TIMELESS (Protein timeless homolog) in Homo sapiens (entries 1 to 225 of 450)

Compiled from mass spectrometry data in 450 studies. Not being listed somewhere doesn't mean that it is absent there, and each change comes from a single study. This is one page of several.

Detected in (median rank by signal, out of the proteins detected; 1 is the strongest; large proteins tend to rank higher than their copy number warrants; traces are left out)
- NALM-6 cells | rank 920 of 8100 (1 study)
- OCI-Ly1 cells | rank 1200 of 7900 (1 study)
- D283 Med cells | rank 1500 of 9600 (1 study)
- LM2 cells | rank 1700 of 7400 (1 study)
- A549 cells (Homo sapiens with Simian adenovirus Y25 with Severe acute respiratory syndrome coronavirus 2) | rank 1600 of 6400 (1 study)
- ovarian tumor | rank 1900 of 8900 (1 study)
- KBM-7 cells | rank 1800 of 7500 (1 study)
- stem cell-derived cerebral organoids | rank 1600 of 5600 (1 study)
- OV81.2 cells | rank 1800 of 7200 (1 study)
- cervical squamous cell carcinoma cells | rank 1900 of 6300 (1 study)
- ML-2 cells | rank 1800 of 5800 (1 study)
- LNCaP AI cells | rank 2000 of 6700 (1 study)
- T-ALL cells | rank 2100 of 7500 (1 study)
- MOLT-4 cells | rank 1800 of 5600 (2 studies, 1600 to 2000)
- TEX cells | rank 2100 of 6800 (1 study)
- HL-60 cells | rank 2000 of 5700 (3 studies, 1600 to 2600)
- NT2-D1 cells | rank 1800 of 4800 (1 study)
- Flp-In 293 cells | rank 2300 of 7700 (1 study)
- NCI-H1568 cells | rank 2200 of 7200 (1 study)
- SEM cells | rank 2400 of 8100 (1 study)
- UM-UC-3 cells | rank 1700 of 4100 (2 studies, 1300 to 2200)
- Ewing sarcoma cells | rank 2400 of 7300 (1 study)
- cultured breast cell line | rank 2400 of 6900 (1 study)
- HAP1 cells | rank 2400 of 7100 (10 studies, middle half 1400 to 2700)
- Jurkat cells | rank 2300 of 6500 (14 studies, middle half 1900 to 3000)
- DU145 cells | rank 2300 of 6200 (2 studies, 1800 to 2700)
- A549 cells (Homo sapiens with Influenza B virus) | rank 2100 of 5300 (1 study)
- glioblastoma cells | rank 2500 of 7200 (1 study)
- KM12 cells | rank 2400 of 6700 (1 study)
- NCI-H660 cells | rank 2900 of 9500 (1 study)
- K029A cells | rank 2500 of 6600 (1 study)
- Flp-In T-REx 293 cells | rank 2800 of 8300 (1 study)
- A549 cells (Homo sapiens with Human adenovirus C serotype 5) | rank 2300 of 5600 (1 study)
- prostate tumor orthograft (Homo sapiens with Mus musculus) | rank 1700 of 3000 (1 study)
- cultured cancer cells | rank 2800 of 8300 (1 study)
- EA.hy926 cells | rank 2800 of 7900 (2 studies, 2500 to 3100)
- U-937 cells | rank 2500 of 6100 (4 studies, 1300 to 3500)
- HCT116 cells | rank 2500 of 6000 (23 studies, middle half 1900 to 2900)
- MO3.13 cells | rank 1800 of 3200 (1 study)
- cancer cell lines | rank 2700 of 6900 (2 studies, 2300 to 3100)
- 1321N1 cells | rank 3400 of 11000 (1 study)
- A673 cells | rank 2500 of 5900 (2 studies, 1700 to 3400)
- PEO1 cells | rank 2600 of 6300 (1 study)
- COR-L24 cells | rank 3000 of 8500 (1 study)
- osteosarcoma cells | rank 2800 of 7100 (1 study)
- 293T cells | rank 2900 of 7600 (1 study)
- 293T cells (Homo sapiens with Severe acute respiratory syndrome coronavirus 2) | rank 2900 of 7600 (1 study)
- RKO cells | rank 2800 of 7100 (4 studies, 1500 to 3300)
- RS4;11 cells | rank 2600 of 5800 (1 study)
- neural stem cells | rank 3100 of 8400 (2 studies, 2100 to 4100)
- HEK293 cells | rank 2800 of 7000 (34 studies, middle half 2200 to 3500)
- OE33 cells | rank 2500 of 5500 (1 study)
- H9 embryonic stem cells | rank 2300 of 4600 (1 study)
- MAST109 cells | rank 3200 of 8700 (1 study)
- neural progenitor cells | rank 2900 of 7500 (2 studies, 2600 to 3300)
- induced pluripotent stem cells | rank 3000 of 7800 (13 studies, middle half 2300 to 3800)
- iPS cells | rank 2100 of 3800 (4 studies, 1700 to 3700)
- HEK293 Flp-In cells | rank 3100 of 8400 (1 study)
- MDA-MB-231-LM2 cells | rank 2600 of 5600 (1 study)
- lymphoma cell lines | rank 3300 of 9100 (1 study)
- HEK293T cells | rank 2600 of 5800 (34 studies, middle half 2200 to 3100)
- lentoid bodies | rank 3200 of 8700 (1 study)
- prostate cancer cells | rank 3400 of 9600 (1 study)
- A2780 cells | rank 3000 of 7300 (3 studies, 440 to 3700)
- K562 cells | rank 2900 of 6900 (15 studies, middle half 2100 to 3300)
- DLD-1 cells | rank 3300 of 8900 (3 studies, 2900 to 3900)
- SK-MEL-2 cells | rank 2900 of 6600 (1 study)
- U1 cells (Homo sapiens with Human immunodeficiency virus 1) | rank 2800 of 6400 (1 study)
- hESC-derived organoids | rank 3000 of 7200 (1 study)
- T2 cells | rank 2500 of 4700 (1 study)
- T-REx-293 cells | rank 3000 of 7100 (2 studies, 2800 to 3300)
- SNU-C5 cells (Homo sapiens with Escherichia coli) | rank 3500 of 9100 (1 study)
- A549 cells (Homo sapiens with Influenza A virus) | rank 3400 of 8600 (3 studies, 2700 to 6100)
- SH-SY5Y cells | rank 3400 of 8400 (9 studies, middle half 2500 to 4100)
- giant cell tumor of bone cells | rank 3100 of 7000 (1 study)
- Merkel cell carcinoma xenograft tumor (Homo sapiens with Mus musculus) | rank 3800 of 11000 (1 study)
- A549-hACE2 cells (Homo sapiens with Severe acute respiratory syndrome coronavirus 2) | rank 3000 of 6700 (1 study)
- MNT-1 cells | rank 2200 of 3600 (1 study)
- HUVEC-CS cells | rank 2900 of 5900 (1 study)
- Caco-2 cells | rank 3200 of 7400 (1 study)
- JSQ-3 cells | rank 2100 of 3300 (1 study)
- embryonic stem cells | rank 3200 of 7200 (5 studies, 2000 to 4500)
- iPSC-derived macrophages | rank 3600 of 9100 (1 study)
- Caco-2 cells (Homo sapiens with Severe acute respiratory syndrome coronavirus 2) | rank 3200 of 7400 (1 study)
- A375 cells | rank 3000 of 6200 (6 studies, 2600 to 3700)
- OV231 cells | rank 3200 of 7200 (1 study)
- A549-hACE2 cells | rank 3100 of 6700 (1 study)
- THP-1 cells | rank 3000 of 6100 (9 studies, middle half 2300 to 3200)
- LPS141 cells | rank 3100 of 6600 (1 study)
- SNU-C5 cells | rank 3400 of 8000 (1 study)
- Mast97 cells | rank 3600 of 8700 (1 study)
- embryoid bodies | rank 3200 of 7200 (1 study)
- MDA-MB-468 cells | rank 3500 of 8200 (2 studies, 3000 to 4000)
- GSC456 glioblastoma stem cells | rank 3200 of 7000 (1 study)
- Huh7 cells (Homo sapiens with Severe acute respiratory syndrome coronavirus 2) | rank 3400 of 7600 (1 study)
- MCF-7 cells | rank 3200 of 6700 (16 studies, middle half 2500 to 3900)
- CD8+ CAR-T cells | rank 3100 of 6400 (1 study)
- bladder cancer cell lines | rank 2700 of 4900 (1 study)
- OVCAR-8 cells | rank 3100 of 6300 (2 studies, 2500 to 3700)
- MM.1S cells | rank 3300 of 7000 (3 studies, 3200 to 4800)
- 22Rv1 cells | rank 3000 of 6000 (5 studies, 1900 to 4600)
- LX-2 cells | rank 3400 of 7300 (2 studies, 2700 to 4000)
- Huh7 cells | rank 3700 of 8700 (4 studies, 1200 to 4300)
- OCI-AML5 cells | rank 3000 of 5900 (1 study)
- TIG-3 cells | rank 3200 of 6700 (1 study)
- NB4 cells | rank 3100 of 6000 (1 study)
- WM239A cells | rank 3400 of 7200 (1 study)
- SU.86.86 cells | rank 3600 of 7900 (1 study)
- KYSE-270 cells | rank 3700 of 8300 (1 study)
- SW620 cells | rank 3300 of 6700 (4 studies, 1900 to 3900)
- MEL202 R625G-DEG cells | rank 3600 of 7900 (1 study)
- SKOV3-IP1 cells | rank 3200 of 6300 (1 study)
- A431 cells | rank 3600 of 8000 (2 studies, 3000 to 4300)
- OVCAR-3 cells | rank 3800 of 8700 (2 studies, 3200 to 4500)
- 1BR3-hTERT cells | rank 3500 of 7400 (1 study)
- LS180 cells | rank 4300 of 11000 (1 study)
- GP2d cells | rank 3300 of 6200 (1 study)
- MCF7 and T47D cells | rank 3600 of 7400 (1 study)
- MV4-11 cells | rank 3200 of 6000 (5 studies, 2200 to 4200)
- Burkitt lymphoma tumor | rank 2900 of 4900 (1 study)
- HaCaT cells | rank 3800 of 8400 (3 studies, 3700 to 5500)
- SD-1 cells | rank 3100 of 5700 (1 study)
- A1847 cells | rank 2800 of 4400 (1 study)
- SK-N-BE(2) cells (Homo sapiens with Human alphaherpesvirus 3) | rank 3100 of 5600 (1 study)
- PL-21 cells | rank 3200 of 5700 (1 study)
- trophectoderm-like cells | rank 3900 of 8600 (1 study)
- SIG-M5 cells | rank 3200 of 5800 (1 study)
- HPAC cells | rank 3300 of 6100 (1 study)
- iPSC-derived neuronal cells | rank 3700 of 7600 (1 study)
- Kasumi-1 cells | rank 3200 of 5900 (1 study)
- T47D cells | rank 3300 of 6200 (2 studies, 2400 to 4300)
- EOL-1 cells | rank 3200 of 5900 (1 study)
- LS1034 cells | rank 3800 of 7900 (1 study)
- MIA PaCa-2 cells | rank 3600 of 7000 (3 studies, 3300 to 5500)
- U2OS cells | rank 3700 of 7400 (9 studies, middle half 2900 to 4700)
- HMC3 cells | rank 3800 of 8100 (2 studies, 3200 to 4500)
- HEK293A cells | rank 2800 of 4400 (1 study)
- NB1 cells | rank 3900 of 8300 (2 studies, 3500 to 4400)
- mammary epithelial and breast cancer cell lines | rank 2800 of 4300 (1 study)
- HCT-15 cells | rank 3300 of 5900 (2 studies, 3100 to 3600)
- LNCaP cells | rank 3500 of 6300 (3 studies, 3400 to 4000)
- HT-1080 cells | rank 4000 of 8500 (2 studies, 3900 to 4200)
- PLB-985 cells | rank 3400 of 5900 (1 study)
- A549-ACE2 cells | rank 3300 of 5700 (3 studies, 2700 to 3400)
- UT-7 cells | rank 3400 of 5900 (1 study)
- Hs 578T cells | rank 3300 of 5500 (1 study)
- OCI-AML2 cells | rank 3200 of 5200 (2 studies, 3000 to 3400)
- KM12L4a cells | rank 3300 of 5600 (1 study)
- KCNR cells | rank 4200 of 8700 (1 study)
- VL-17A cells | rank 3500 of 6100 (1 study)
- HCCLM3 cells | rank 3400 of 5800 (1 study)
- SW480 cells | rank 3900 of 7400 (6 studies, 3000 to 4600)
- iPSC-derived cardiac cells | rank 3700 of 6800 (1 study)
- TT cells | rank 4000 of 8100 (1 study)
- THP-1 cells (Homo sapiens with Semliki Forest virus) | rank 3200 of 4900 (1 study)
- RC-K8 cells | rank 4000 of 7800 (1 study)
- SET-2 cells | rank 3500 of 5900 (1 study)
- A549-ACE2 cells (Homo sapiens with Severe acute respiratory syndrome-related coronavirus) | rank 3500 of 5700 (1 study)
- foreskin fibroblasts | rank 4300 of 9000 (1 study)
- BT-474 cells | rank 3600 of 6100 (3 studies, 2900 to 4400)
- CD4+ T cells | rank 4000 of 7700 (2 studies, 3300 to 4800)
- SK-N-BE(2) cells | rank 3700 of 6600 (2 studies, 3000 to 4500)
- U-87 MG cells | rank 4100 of 7900 (2 studies, 3900 to 4300)
- MM6 cells | rank 3600 of 5900 (1 study)
- SUM159PT cells | rank 3700 of 6400 (3 studies, 3200 to 4000)
- bone marrow mesenchymal stem cells | rank 3900 of 7100 (1 study)
- MDA-MB-231 cells | rank 3700 of 6400 (7 studies, 2900 to 5600)
- T24 cells | rank 4100 of 7700 (2 studies, 3200 to 5000)
- A375R cells | rank 3500 of 5600 (1 study)
- SK-BR-3 cells | rank 3500 of 5600 (1 study)
- HEL cells | rank 3500 of 5500 (1 study)
- NCI-H2030 cells | rank 4200 of 7900 (1 study)
- QBI-293 cells | rank 3900 of 7000 (1 study)
- A549-ACE2 cells (Homo sapiens with Severe acute respiratory syndrome coronavirus 2) | rank 3500 of 5700 (3 studies, 2900 to 3800)
- LM3 cells | rank 3400 of 5300 (1 study)
- Huh1 cells | rank 3600 of 5900 (2 studies, 2300 to 4900)
- Ramos cells | rank 3900 of 6700 (2 studies, 3600 to 4100)
- MFM223 and MDA-MB-231 cells | rank 3900 of 6900 (1 study)
- H441 cells | rank 4100 of 7600 (1 study)
- Calu-3 cells | rank 4100 of 7400 (2 studies, 3200 to 5000)
- A549 cells | rank 4000 of 6900 (19 studies, middle half 2900 to 4200)
- glioma stem cells | rank 4400 of 8500 (2 studies, 4300 to 4500)
- NCI-H929 cells | rank 4400 of 8500 (1 study)
- HEL92.1.7 cells | rank 3700 of 5800 (1 study)
- iPSC-derived cardiomyocytes | rank 4400 of 8600 (2 studies, 4300 to 4600)
- Ishikawa cells | rank 4000 of 6800 (1 study)
- colorectal cancer organoids | rank 3800 of 6200 (1 study)
- BE(2)-C cells | rank 4200 of 7400 (1 study)
- NIH:OVCAR-3 cells | rank 3400 of 4900 (1 study)
- JeKo-1 cells | rank 3600 of 5500 (1 study)
- MCF10A cells | rank 3600 of 5600 (1 study)
- Mono-Mac-6 cells | rank 3800 of 6000 (1 study)
- GAMG cells | rank 4200 of 7400 (1 study)
- MD55A3 cells | rank 4300 of 7700 (1 study)
- fibroblasts | rank 4300 of 7600 (1 study)
- RPMI-8226 cells | rank 3900 of 6200 (2 studies, 2600 to 5100)
- osteoblasts | rank 4100 of 7100 (1 study)
- MelJuSo cells | rank 4000 of 6700 (1 study)
- iPSC-derived endothelial cells | rank 4000 of 6700 (1 study)
- JJN-3 cells | rank 4500 of 8400 (1 study)
- iPSC-derived midbrain progenitor cells | rank 4000 of 6700 (1 study)
- SK-MEL-28 cells | rank 5200 of 11000 (1 study)
- OCI-AML3 cells | rank 3900 of 6000 (1 study)
- Ewing sarcoma xenograft tumors (Homo sapiens with Mus musculus) | rank 3700 of 5600 (1 study)
- colon cancer cells | rank 4000 of 6100 (1 study)
- PANC-1 cells | rank 4300 of 7200 (4 studies, 3700 to 4600)
- SKM-1 cells | rank 4000 of 6000 (1 study)
- HaCaT cells (Homo sapiens with Human alphaherpesvirus 1) | rank 3900 of 5800 (1 study)
- mammary xenograft tumor (Homo sapiens with Mus musculus) | rank 4600 of 8100 (1 study)
- medulloblastoma | rank 4700 of 8200 (1 study)
- SK-MEL-147 cells | rank 4600 of 8000 (1 study)
- KG-1a cells | rank 4000 of 6000 (1 study)
- medulloblastoma tumor | rank 4700 of 8300 (1 study)
- NCI-H1975 cells | rank 4600 of 7900 (1 study)
- urothelial cells (Homo sapiens with BK polyomavirus) | rank 4500 of 7500 (1 study)
- PC-3 cells | rank 4800 of 8300 (2 studies, 4700 to 4800)
- renal proximal tubular epithelial cells (Homo sapiens with BK polyomavirus) | rank 4600 of 7500 (1 study)
- KG-1 cells | rank 4100 of 6000 (1 study)
- EBC-1 cells | rank 4500 of 7100 (1 study)
- HepG2 cells | rank 4700 of 7700 (9 studies, middle half 3700 to 5500)
- urothelial cells | rank 4600 of 7500 (1 study)
- KM12SM cells | rank 4400 of 6700 (1 study)
- LP-1 cells | rank 4900 of 8100 (1 study)
- renal proximal tubular epithelial cells | rank 4800 of 7500 (1 study)
- SaOS-2 cells | rank 4700 of 7000 (1 study)